# Proteome of FACS-sorted mouse brain microglia after control AAV injection [1-402 of 5236]

Microglia were sorted by flow cytometry as CD11b-positive, CD45-intermediate cells from the brains of adult male and female C57BL/6 mice. These mice had no alcohol exposure and were injected with an empty AAV vector, so they are the baseline group in a study of early alcohol exposure and tau pathology. The cells were digested whole and analysed by label-free data-independent acquisition.

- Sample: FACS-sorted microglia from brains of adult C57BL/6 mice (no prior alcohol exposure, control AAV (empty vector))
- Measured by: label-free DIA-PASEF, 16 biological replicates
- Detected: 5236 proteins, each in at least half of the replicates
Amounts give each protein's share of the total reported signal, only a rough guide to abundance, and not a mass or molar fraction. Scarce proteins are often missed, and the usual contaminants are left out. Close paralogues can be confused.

1. H2ax, Histone H2AX  20000 ppm
2. H2bc3, Histone H2B type 1-B  18000 ppm
3. H1-4, Histone H1.4  16000 ppm
4. H3-5/H3-3a, Histone H3.3C  14000 ppm
5. Ctsd, Cathepsin D  13000 ppm
6. H4c1, Histone H4  13000 ppm
7. H1-2, Histone H1.2  12000 ppm
8. Actb, Actin, cytoplasmic 1  12000 ppm
9. Hnrnpa2b1, Heterogeneous nuclear ribonucleoproteins A2/B1  9700 ppm
10. Tubb5, Tubulin beta-5 chain  8500 ppm
11. Rps27a, Ubiquitin-ribosomal protein eS31 fusion protein  6800 ppm
12. Ckb, Creatine kinase B-type  6200 ppm
13. Tuba1a, Tubulin alpha-1A chain  6100 ppm
14. Tmsb4x, Thymosin beta-4  6100 ppm
15. Eef1a1, Elongation factor 1-alpha 1  5800 ppm
16. Cfl1, Cofilin-1  5200 ppm
17. Pfn1, Profilin-1  5200 ppm
18. H2az1/H2az2, Histone H2A.Z  5000 ppm
19. Tuba4a, Tubulin alpha-4A chain  4900 ppm
20. Calr, Calreticulin  4900 ppm
21. Ppia, Peptidyl-prolyl cis-trans isomerase A  4800 ppm
22. Calm3, Calmodulin-3  4600 ppm
23. Ywhaz, 14-3-3 protein zeta/delta  4500 ppm
24. Ywhae, 14-3-3 protein epsilon  4200 ppm
25. Ldhb, L-lactate dehydrogenase B chain  4100 ppm
26. Atp5f1b, ATP synthase F(1) complex catalytic subunit beta, mitochondrial  3900 ppm
27. Mdh1, Malate dehydrogenase, cytoplasmic  3600 ppm
28. Hspa8, Heat shock cognate 71 kDa protein  3500 ppm
29. Anxa3, Annexin A3  3400 ppm
30. Rgs10, Regulator of G-protein signaling 10  3400 ppm
31. Arhgdia, Rho GDP-dissociation inhibitor 1  3300 ppm
32. Asah1, Acid ceramidase  3300 ppm
33. Prdx5, Peroxiredoxin-5, mitochondrial  3100 ppm
34. Srsf6, Serine/arginine-rich splicing factor 6  3100 ppm
35. Pdia3, Protein disulfide-isomerase A3  3100 ppm
36. Hspe1, 10 kDa heat shock protein, mitochondrial  3000 ppm
37. Hmgb1, High mobility group protein B1  3000 ppm
38. H1-5, Histone H1.5  3000 ppm
39. Anp32a, Acidic leucine-rich nuclear phosphoprotein 32 family member A  2900 ppm
40. Hsp90b1, Endoplasmin  2900 ppm
41. Hspa5, Endoplasmic reticulum chaperone BiP  2900 ppm
42. Tpp1, Tripeptidyl-peptidase 1  2900 ppm
43. Hsp90ab1, Heat shock protein HSP 90-beta  2800 ppm
44. Hnrnpk, Heterogeneous nuclear ribonucleoprotein K  2800 ppm
45. Rab35, Ras-related protein Rab-35  2700 ppm
46. Ppt1, Palmitoyl-protein thioesterase 1  2600 ppm
47. Gapdh, Glyceraldehyde-3-phosphate dehydrogenase  2500 ppm
48. Hexb, Beta-hexosaminidase subunit beta  2500 ppm
49. Efhd2, EF-hand domain-containing protein D2  2500 ppm
50. Ran, GTP-binding nuclear protein Ran  2500 ppm
51. Atp5f1a, ATP synthase F(1) complex subunit alpha, mitochondrial  2500 ppm
52. Gna13, Guanine nucleotide-binding protein subunit alpha-13  2400 ppm
53. Dpysl2, Dihydropyrimidinase-related protein 2  2400 ppm
54. Basp1, Brain acid soluble protein 1  2400 ppm
55. Rac1, Ras-related C3 botulinum toxin substrate 1  2300 ppm
56. Ncl, Nucleolin  2300 ppm
57. Prdx4, Peroxiredoxin-4  2300 ppm
58. Rab11b, Ras-related protein Rab-11B  2200 ppm
59. Prdx1, Peroxiredoxin-1  2200 ppm
60. Arf5, ADP-ribosylation factor 5  2200 ppm
61. Srsf2, Serine/arginine-rich splicing factor 2  2200 ppm
62. Cst3, Cystatin-C  2200 ppm
63. Srsf3, Serine/arginine-rich splicing factor 3  2200 ppm
64. Rap1b, Ras-related protein Rap-1b  2100 ppm
65. Ptms, Parathymosin  2100 ppm
66. Hnrnpa1, Heterogeneous nuclear ribonucleoprotein A1  2100 ppm
67. Ddx5, Probable ATP-dependent RNA helicase DDX5  2100 ppm
68. Fscn1, Fascin  2100 ppm
69. Hnrnpd, Heterogeneous nuclear ribonucleoprotein D0  2000 ppm
70. Taldo1, Transaldolase  2000 ppm
71. Tubb4a, Tubulin beta-4A chain  2000 ppm
72. Mdh2, Malate dehydrogenase, mitochondrial  2000 ppm
73. Hmga1, High mobility group protein HMG-I/HMG-Y  2000 ppm
74. Epdr1, Mammalian ependymin-related protein 1  2000 ppm
75. Sumo2, Small ubiquitin-related modifier 2  1900 ppm
76. Bin1, Myc box-dependent-interacting protein 1  1900 ppm
77. Rplp2, Large ribosomal subunit protein P2  1900 ppm
78. Sfpq, Splicing factor, proline- and glutamine-rich  1800 ppm
79. Hnrnpa3, Heterogeneous nuclear ribonucleoprotein A3  1800 ppm
80. Fus, RNA-binding protein FUS  1800 ppm
81. Tpm3, Tropomyosin alpha-3 chain  1800 ppm
82. Capzb, F-actin-capping protein subunit beta  1800 ppm
83. Lmnb1, Lamin-B1  1700 ppm
84. Cotl1, Coactosin-like protein  1700 ppm
85. Slc25a4, ADP/ATP translocase 1  1700 ppm
86. Vdac2, Non-selective voltage-gated ion channel VDAC2  1600 ppm
87. Kctd12, BTB/POZ domain-containing protein KCTD12  1600 ppm
88. Cap1, Adenylyl cyclase-associated protein 1  1600 ppm
89. Snrpd3, Small nuclear ribonucleoprotein Sm D3  1600 ppm
90. Macroh2a1, Core histone macro-H2A.1  1600 ppm
91. Canx, Calnexin  1600 ppm
92. Ywhah, 14-3-3 protein eta  1600 ppm
93. Hnrnpu, Heterogeneous nuclear ribonucleoprotein U  1600 ppm
94. Cs, Citrate synthase, mitochondrial  1600 ppm
95. Coro1a, Coronin-1A  1500 ppm
96. Alyref, THO complex subunit 4  1500 ppm
97. Hnrnpc, Heterogeneous nuclear ribonucleoproteins C1/C2  1500 ppm
98. Pkm, Pyruvate kinase PKM  1500 ppm
99. Cox4i1, Cytochrome c oxidase subunit 4 isoform 1, mitochondrial  1500 ppm
100. H1-0, Histone H1.0  1500 ppm
101. Glud1, Glutamate dehydrogenase 1, mitochondrial  1500 ppm
102. Elavl1, ELAV-like protein 1  1500 ppm
103. Tpi1, Triosephosphate isomerase  1500 ppm
104. Cox5b, Cytochrome c oxidase subunit 5B, mitochondrial  1400 ppm
105. Lcp1, Plastin-2  1400 ppm
106. Rab5c, Ras-related protein Rab-5C  1400 ppm
107. Capza2, F-actin-capping protein subunit alpha-2  1400 ppm
108. Mtco2, Cytochrome c oxidase subunit 2  1400 ppm
109. Syncrip, Heterogeneous nuclear ribonucleoprotein Q  1400 ppm
110. Rab7a, Ras-related protein Rab-7a  1400 ppm
111. Eno1, Alpha-enolase  1400 ppm
112. Hnrnpm, Heterogeneous nuclear ribonucleoprotein M  1400 ppm
113. Gdi2, Rab GDP dissociation inhibitor beta  1400 ppm
114. Srsf1, Serine/arginine-rich splicing factor 1  1300 ppm
115. Ppib, Peptidyl-prolyl cis-trans isomerase B  1300 ppm
116. Hnrnpl, Heterogeneous nuclear ribonucleoprotein L  1300 ppm
117. Mif, Macrophage migration inhibitory factor  1300 ppm
118. Akr1b1, Aldo-keto reductase family 1 member B1  1300 ppm
119. Txn, Thioredoxin  1300 ppm
120. Aldoa, Fructose-bisphosphate aldolase A  1300 ppm
121. Apex1, DNA repair nuclease/redox regulator APEX1  1300 ppm
122. Hnrnph1, Heterogeneous nuclear ribonucleoprotein H  1300 ppm
123. Myl6, Myosin light polypeptide 6  1300 ppm
124. Aco2, Aconitate hydratase, mitochondrial  1300 ppm
125. Erp29, Endoplasmic reticulum resident protein 29  1300 ppm
126. Cndp2, Cytosolic non-specific dipeptidase  1300 ppm
127. Marcks, Myristoylated alanine-rich C-kinase substrate  1300 ppm
128. Fkbp2, Peptidyl-prolyl cis-trans isomerase FKBP2  1200 ppm
129. Sh3bgrl3, SH3 domain-binding glutamic acid-rich-like protein 3  1200 ppm
130. Sod1, Superoxide dismutase [Cu-Zn]  1200 ppm
131. Gnb2, Guanine nucleotide-binding protein G(I)/G(S)/G(T) subunit beta-2  1200 ppm
132. Lmnb2, Lamin-B2  1200 ppm
133. Rps19, Small ribosomal subunit protein eS19  1200 ppm
134. Ctsz, Cathepsin Z  1200 ppm
135. Gnai2, Guanine nucleotide-binding protein G(i) subunit alpha-2  1200 ppm
136. Rbmx, RNA-binding motif protein, X chromosome  1200 ppm
137. Msn, Moesin  1200 ppm
138. P4hb, Protein disulfide-isomerase  1200 ppm
139. Nup85, Nuclear pore complex protein Nup85  1200 ppm
140. Trim28, Transcription intermediary factor 1-beta  1200 ppm
141. Park7, Parkinson disease protein 7 homolog  1200 ppm
142. Psap, Prosaposin  1200 ppm
143. Rbbp4, Histone-binding protein RBBP4  1200 ppm
144. Cox5a, Cytochrome c oxidase subunit 5A, mitochondrial  1100 ppm
145. Vdac3, Non-selective voltage-gated ion channel VDAC3  1100 ppm
146. Nutf2, Nuclear transport factor 2  1100 ppm
147. Vcp, Transitional endoplasmic reticulum ATPase  1100 ppm
148. Prdx3, Thioredoxin-dependent peroxide reductase, mitochondrial  1100 ppm
149. Prdx2, Peroxiredoxin-2  1100 ppm
150. Srsf7, Serine/arginine-rich splicing factor 7  1100 ppm
151. Idh3a, Isocitrate dehydrogenase [NAD] subunit alpha, mitochondrial  1100 ppm
152. Ptbp1, Polypyrimidine tract-binding protein 1  1100 ppm
153. Slc25a5, ADP/ATP translocase 2  1100 ppm
154. Pycard, Apoptosis-associated speck-like protein containing a CARD  1100 ppm
155. Ppp1r7, Protein phosphatase 1 regulatory subunit 7  1100 ppm
156. Dhx9, ATP-dependent RNA helicase A  1100 ppm
157. Psme1, Proteasome activator complex subunit 1  1000 ppm
158. Ctss, Cathepsin S  1000 ppm
159. Mbp, Myelin basic protein  1000 ppm
160. Nono, Non-POU domain-containing octamer-binding protein  1000 ppm
161. Slc3a2, Amino acid transporter heavy chain SLC3A2  1000 ppm
162. Tkt, Transketolase  1000 ppm
163. Atp5me, ATP synthase F(0) complex subunit e, mitochondrial  1000 ppm
164. Myl12b, Myosin regulatory light chain 12B  1000 ppm
165. Npm1, Nucleophosmin  1000 ppm
166. Hnrnpab, Heterogeneous nuclear ribonucleoprotein A/B  990 ppm
167. Arsb, Arylsulfatase B  990 ppm
168. Anxa5, Annexin A5  990 ppm
169. Ywhab, 14-3-3 protein beta/alpha  980 ppm
170. Aif1, Allograft inflammatory factor 1  980 ppm
171. Lasp1, LIM and SH3 domain protein 1  970 ppm
172. Nucks1, Nuclear ubiquitous casein and cyclin-dependent kinase substrate 1  960 ppm
173. Ddx39b, Spliceosome RNA helicase Ddx39b  960 ppm
174. Abhd12, Lysophosphatidylserine lipase ABHD12  940 ppm
175. St13, Hsc70-interacting protein  940 ppm
176. Clic1, Chloride intracellular channel protein 1  920 ppm
177. Rpsa, Small ribosomal subunit protein uS2  920 ppm
178. Lamp2, Lysosome-associated membrane glycoprotein 2  910 ppm
179. Snrpb/Snrpn, Small nuclear ribonucleoprotein-associated protein B  910 ppm
180. Ewsr1, RNA-binding protein EWS  910 ppm
181. Anxa11, Annexin A11  910 ppm
182. Hspd1, 60 kDa heat shock protein, mitochondrial  900 ppm
183. Uqcrc1, Cytochrome b-c1 complex subunit 1, mitochondrial  890 ppm
184. Tardbp, TAR DNA-binding protein 43  880 ppm
185. Eef1d, Elongation factor 1-delta  880 ppm
186. P2ry12, P2Y purinoceptor 12  880 ppm
187. Sdhb, Succinate dehydrogenase [ubiquinone] iron-sulfur subunit, mitochondrial  870 ppm
188. Psme2, Proteasome activator complex subunit 2  870 ppm
189. Srsf9, Serine/arginine-rich splicing factor 9  870 ppm
190. Ldha, L-lactate dehydrogenase A chain  870 ppm
191. Ptgs1, Prostaglandin G/H synthase 1  870 ppm
192. Khdrbs1, KH domain-containing, RNA-binding, signal transduction-associated protein 1  870 ppm
193. Hnrnpf, Heterogeneous nuclear ribonucleoprotein F  860 ppm
194. Cryl1, Lambda-crystallin homolog  860 ppm
195. Pld4, 5'-3' exonuclease PLD4  860 ppm
196. Erh, Enhancer of rudimentary homolog  850 ppm
197. Atp5pf, ATP synthase peripheral stalk subunit F6, mitochondrial  840 ppm
198. Rab14, Ras-related protein Rab-14  830 ppm
199. Cyb5a, Cytochrome b5  830 ppm
200. Cox6c, Cytochrome c oxidase subunit 6C  830 ppm
201. Lpcat2, Lysophosphatidylcholine acyltransferase 2  820 ppm
202. Pcbp1, Poly(rC)-binding protein 1  820 ppm
203. Arpc5, Actin-related protein 2/3 complex subunit 5  810 ppm
204. Naga, Alpha-N-acetylgalactosaminidase  810 ppm
205. Snrpd2, Small nuclear ribonucleoprotein Sm D2  800 ppm
206. Kars1, Lysine--tRNA ligase  800 ppm
207. Acat1, Acetyl-CoA acetyltransferase, mitochondrial  800 ppm
208. Atp5f1d, ATP synthase F(1) complex subunit delta, mitochondrial  790 ppm
209. Crybb1, Beta-crystallin B1  790 ppm
210. Wdr1, WD repeat-containing protein 1  790 ppm
211. Cox7a2, Cytochrome c oxidase subunit 7A2, mitochondrial  780 ppm
212. Ywhag, 14-3-3 protein gamma  780 ppm
213. Rpl22, Large ribosomal subunit protein eL22  780 ppm
214. Qki, KH domain-containing RNA-binding protein QKI  780 ppm
215. Snrpe, Small nuclear ribonucleoprotein E  780 ppm
216. Sub1, Activated RNA polymerase II transcriptional coactivator p15  770 ppm
217. Itgam, Integrin alpha-M  770 ppm
218. Rps12, Small ribosomal subunit protein eS12  770 ppm
219. Khsrp, Far upstream element-binding protein 2  770 ppm
220. Rbmxl1, RNA binding motif protein, X-linked-like-1  770 ppm
221. Cd68, Macrosialin  770 ppm
222. Arhgdib, Rho GDP-dissociation inhibitor 2  760 ppm
223. Ak1, Adenylate kinase isoenzyme 1  760 ppm
224. Ube2n, Ubiquitin-conjugating enzyme E2 N  760 ppm
225. Ssr1, Translocon-associated protein subunit alpha  750 ppm
226. Snu13, NHP2-like protein 1  750 ppm
227. Ndufa4, Cytochrome c oxidase subunit NDUFA4  750 ppm
228. Cyrib, CYFIP-related Rac1 interactor B  750 ppm
229. Vdac1, Non-selective voltage-gated ion channel VDAC1  750 ppm
230. Actr2, Actin-related protein 2  740 ppm
231. Psma4, Proteasome subunit alpha type-4  740 ppm
232. Vapa, Vesicle-associated membrane protein-associated protein A  740 ppm
233. Bin2, Bridging integrator 2  740 ppm
234. Sri, Sorcin  730 ppm
235. Map4, Microtubule-associated protein 4  730 ppm
236. Hspa9, Stress-70 protein, mitochondrial  730 ppm
237. Hsp90aa1, Heat shock protein HSP 90-alpha  720 ppm
238. Sec61b, Protein transport protein Sec61 subunit beta  720 ppm
239. Hdgf, Hepatoma-derived growth factor  710 ppm
240. Atox1, Copper transport protein ATOX1  710 ppm
241. Sarnp, SAP domain-containing ribonucleoprotein  710 ppm
242. Mtatp8, ATP synthase F(0) complex subunit 8  710 ppm
243. Numa1, Nuclear mitotic apparatus protein 1  710 ppm
244. Idh2, Isocitrate dehydrogenase [NADP], mitochondrial  700 ppm
245. Actr3, Actin-related protein 3  700 ppm
246. Fcer1g, High affinity immunoglobulin epsilon receptor subunit gamma  700 ppm
247. Ptbp2, Polypyrimidine tract-binding protein 2  700 ppm
248. Hint1, Adenosine 5'-monophosphoramidase HINT1  700 ppm
249. Got2, Aspartate aminotransferase, mitochondrial  700 ppm
250. Psmd8, 26S proteasome non-ATPase regulatory subunit 8  690 ppm
251. Hnrnpul2, Heterogeneous nuclear ribonucleoprotein U-like protein 2  690 ppm
252. Pgk1, Phosphoglycerate kinase 1  690 ppm
253. Pebp1, Phosphatidylethanolamine-binding protein 1  690 ppm
254. Atp5pd, ATP synthase peripheral stalk subunit d, mitochondrial  690 ppm
255. Ywhaq, 14-3-3 protein theta  690 ppm
256. Hnrnpdl, Heterogeneous nuclear ribonucleoprotein D-like  690 ppm
257. Abi3, ABI gene family member 3  680 ppm
258. Ube2i, SUMO-conjugating enzyme UBC9  680 ppm
259. Tubb2a, Tubulin beta-2A chain  670 ppm
260. Mtpn, Myotrophin  670 ppm
261. Ndufb3, NADH dehydrogenase [ubiquinone] 1 beta subcomplex subunit 3  670 ppm
262. Anp32b, Acidic leucine-rich nuclear phosphoprotein 32 family member B  670 ppm
263. Myl1, Myosin light chain 1/3, skeletal muscle isoform  670 ppm
264. Magoh/Magohb, Protein mago nashi homolog  670 ppm
265. Psma7, Proteasome subunit alpha type-7  670 ppm
266. Gng12, Guanine nucleotide-binding protein G(I)/G(S)/G(O) subunit gamma-12  660 ppm
267. Clta, Clathrin light chain A  660 ppm
268. Qdpr, Dihydropteridine reductase  660 ppm
269. Sar1a, Small COPII coat GTPase SAR1A  660 ppm
270. Scp2, Sterol carrier protein 2  660 ppm
271. Pnp, Purine nucleoside phosphorylase  650 ppm
272. Tmpo, Lamina-associated polypeptide 2, isoforms beta/delta/epsilon/gamma  650 ppm
273. Rcc1, Regulator of chromosome condensation  650 ppm
274. Dpy30, Protein dpy-30 homolog  640 ppm
275. Ube2v2, Ubiquitin-conjugating enzyme E2 variant 2  640 ppm
276. Rps15a, Small ribosomal subunit protein uS8  640 ppm
277. Mapk1, Mitogen-activated protein kinase 1  640 ppm
278. Nme1, Nucleoside diphosphate kinase A  640 ppm
279. Eif5a, Eukaryotic translation initiation factor 5A-1  630 ppm
280. Uqcrfs1, Cytochrome b-c1 complex subunit Rieske, mitochondrial  630 ppm
281. Ctsb, Cathepsin B  630 ppm
282. Atp1a2, Sodium/potassium-transporting ATPase subunit alpha-2  630 ppm
283. Rrbp1, Ribosome-binding protein 1  620 ppm
284. Cmpk1, UMP-CMP kinase  620 ppm
285. Scarb2, Lysosome membrane protein 2  620 ppm
286. Rps25, Small ribosomal subunit protein eS25  620 ppm
287. Pdia4, Protein disulfide-isomerase A4  610 ppm
288. Phgdh, D-3-phosphoglycerate dehydrogenase  610 ppm
289. Rpl11, Large ribosomal subunit protein uL5  610 ppm
290. Hnrnph3, Heterogeneous nuclear ribonucleoprotein H3  610 ppm
291. Psmb4, Proteasome subunit beta type-4  610 ppm
292. Creb1, Cyclic AMP-responsive element-binding protein 1  610 ppm
293. Etfb, Electron transfer flavoprotein subunit beta  600 ppm
294. Calu, Calumenin  600 ppm
295. Pld3, 5'-3' exonuclease PLD3  600 ppm
296. Dld, Dihydrolipoyl dehydrogenase, mitochondrial  600 ppm
297. Itgb5, Integrin beta-5  600 ppm
298. Eef2, Elongation factor 2  600 ppm
299. Acads, Short-chain specific acyl-CoA dehydrogenase, mitochondrial  590 ppm
300. Matr3, Matrin-3  590 ppm
301. Pdia6, Protein disulfide-isomerase A6  590 ppm
302. Samhd1, Deoxynucleoside triphosphate triphosphohydrolase SAMHD1  590 ppm
303. Hmgb2, High mobility group protein B2  580 ppm
304. Tmed10, Transmembrane emp24 domain-containing protein 10  580 ppm
305. Atp5if1, ATPase inhibitor, mitochondrial  580 ppm
306. Prkcsh, Glucosidase 2 subunit beta  580 ppm
307. Hcls1, Hematopoietic lineage cell-specific protein  580 ppm
308. H2ac20/Hist2h2aa1, Histone H2A type 2-C  580 ppm
309. Prdx6, Peroxiredoxin-6  580 ppm
310. Snrpg, Small nuclear ribonucleoprotein G  580 ppm
311. Hadhb, Trifunctional enzyme subunit beta, mitochondrial  580 ppm
312. Tpd52, Tumor protein D52  570 ppm
313. Alox5ap, Arachidonate 5-lipoxygenase-activating protein  570 ppm
314. Rpl12, Large ribosomal subunit protein uL11  560 ppm
315. Rack1, Small ribosomal subunit protein RACK1  560 ppm
316. Stx7, Syntaxin-7  560 ppm
317. Glul, Glutamine synthetase  560 ppm
318. Rpn1, Dolichyl-diphosphooligosaccharide--protein glycosyltransferase subunit 1  560 ppm
319. RTRAF, RNA transcription, translation and transport factor protein  560 ppm
320. Eef1b, Elongation factor 1-beta  560 ppm
321. Sod2, Superoxide dismutase [Mn], mitochondrial  560 ppm
322. Lamp1, Lysosome-associated membrane glycoprotein 1  550 ppm
323. Myh9, Myosin-9  550 ppm
324. Txndc12, Thioredoxin domain-containing protein 12  550 ppm
325. Wasf2, Actin-binding protein WASF2  550 ppm
326. Rab6b, Ras-related protein Rab-6B  550 ppm
327. Ddx17, Probable ATP-dependent RNA helicase DDX17  550 ppm
328. Oxct1, Succinyl-CoA:3-ketoacid coenzyme A transferase 1, mitochondrial  540 ppm
329. Eif4a1, Eukaryotic initiation factor 4A-I  540 ppm
330. U2af2, Splicing factor U2AF 65 kDa subunit  540 ppm
331. Rnh1, Ribonuclease inhibitor  540 ppm
332. F11r, Junctional adhesion molecule A  540 ppm
333. Rhoa, Transforming protein RhoA  540 ppm
334. Itgb2, Integrin beta-2  530 ppm
335. Entpd1, Ectonucleoside triphosphate diphosphohydrolase 1  530 ppm
336. Usp5, Ubiquitin carboxyl-terminal hydrolase 5  530 ppm
337. Hsd17b4, Peroxisomal multifunctional enzyme type 2  530 ppm
338. Atp5mk, ATP synthase F(0) complex subunit k, mitochondrial  530 ppm
339. Psma3, Proteasome subunit alpha type-3  520 ppm
340. Arpc3, Actin-related protein 2/3 complex subunit 3  520 ppm
341. Myl9, Myosin regulatory light polypeptide 9  520 ppm
342. Rhog, Rho-related GTP-binding protein RhoG  520 ppm
343. Atp6v0d1, V-type proton ATPase subunit d 1  520 ppm
344. Set, Protein SET  520 ppm
345. Dstn, Destrin  520 ppm
346. Phb1, Prohibitin 1  520 ppm
347. Aldh2, Aldehyde dehydrogenase, mitochondrial  510 ppm
348. Kpna3, Importin subunit alpha-4  510 ppm
349. Vps29, Vacuolar protein sorting-associated protein 29  510 ppm
350. Acta1, Actin, alpha skeletal muscle  510 ppm
351. Ube2l3, Ubiquitin-conjugating enzyme E2 L3  510 ppm
352. Rps18, Small ribosomal subunit protein uS13  510 ppm
353. Rbm14, RNA-binding protein 14  510 ppm
354. Rtcb, RNA-splicing ligase RtcB homolog  500 ppm
355. Npl, N-acetylneuraminate lyase  500 ppm
356. Glo1, Lactoylglutathione lyase  500 ppm
357. Cltc, Clathrin heavy chain 1  500 ppm
358. Gja1, Gap junction alpha-1 protein  500 ppm
359. Fubp1, Far upstream element-binding protein 1  500 ppm
360. Hexa, Beta-hexosaminidase subunit alpha  500 ppm
361. Gatd3, Glutamine amidotransferase-like class 1 domain-containing protein 3, mitochondrial  490 ppm
362. Arpc2, Actin-related protein 2/3 complex subunit 2  490 ppm
363. Snx5, Sorting nexin-5  490 ppm
364. Glod4, Glyoxalase domain-containing protein 4  490 ppm
365. Gstp1, Glutathione S-transferase P 1  490 ppm
366. Cox7c, Cytochrome c oxidase subunit 7C, mitochondrial  490 ppm
367. Hk2, Hexokinase-2  490 ppm
368. Acadm, Medium-chain specific acyl-CoA dehydrogenase, mitochondrial  490 ppm
369. Hprt1, Hypoxanthine-guanine phosphoribosyltransferase  490 ppm
370. Tmed9, Transmembrane emp24 domain-containing protein 9  490 ppm
371. Lsm6, U6 snRNA-associated Sm-like protein LSm6  480 ppm
372. Sdha, Succinate dehydrogenase [ubiquinone] flavoprotein subunit, mitochondrial  480 ppm
373. Psma5, Proteasome subunit alpha type-5  480 ppm
374. Psma1, Proteasome subunit alpha type-1  480 ppm
375. Pgd, 6-phosphogluconate dehydrogenase, decarboxylating  480 ppm
376. Ruvbl1, RuvB-like 1  480 ppm
377. Gpi, Glucose-6-phosphate isomerase  480 ppm
378. Ckmt1, Creatine kinase U-type, mitochondrial  480 ppm
379. Gltp, Glycolipid transfer protein  480 ppm
380. Atp5f1e, ATP synthase F(1) complex subunit epsilon, mitochondrial  480 ppm
381. Arpc4, Actin-related protein 2/3 complex subunit 4  480 ppm
382. Ikzf1, DNA-binding protein Ikaros  480 ppm
383. Lamtor1, Ragulator complex protein LAMTOR1  470 ppm
384. Rpl30, Large ribosomal subunit protein eL30  470 ppm
385. Rpl6, Large ribosomal subunit protein eL6  470 ppm
386. Rps13, Small ribosomal subunit protein uS15  470 ppm
387. Lsm3, U6 snRNA-associated Sm-like protein LSm3  470 ppm
388. Dlst, Dihydrolipoyllysine-residue succinyltransferase component of 2-oxoglutarate dehydrogenase complex, mitochondrial  470 ppm
389. Tln1, Talin-1  470 ppm
390. Dbi, Acyl-CoA-binding protein  470 ppm
391. Kpnb1, Importin subunit beta-1  470 ppm
392. Lsp1, Lymphocyte-specific protein 1  470 ppm
393. Stip1, Stress-induced-phosphoprotein 1  470 ppm
394. Ddost, Dolichyl-diphosphooligosaccharide--protein glycosyltransferase 48 kDa subunit  470 ppm
395. Akr1e2, 1,5-anhydro-D-fructose reductase  460 ppm
396. Rplp0, Large ribosomal subunit protein uL10  460 ppm
397. Pip4k2a, Phosphatidylinositol 5-phosphate 4-kinase type-2 alpha  460 ppm
398. Psmb10, Proteasome subunit beta type-10  460 ppm
399. Srsf5, Serine/arginine-rich splicing factor 5  460 ppm
400. Nucb1, Nucleobindin-1  460 ppm
401. Thrap3, Thyroid hormone receptor-associated protein 3  460 ppm
402. Prpf19, Pre-mRNA-processing factor 19  460 ppm

Histones, actin, tubulins and cathepsin D are near the top, which fits a small, nucleus-rich phagocyte with active lysosomes. Lysosomal enzymes such as beta-hexosaminidase B, tripeptidyl-peptidase 1 and palmitoyl-protein thioesterase 1 rank highly, along with the microglia-enriched signalling protein RGS10. The 16 replicates are repeat measurements from 7 to 8 mice, so they are not all independent animals.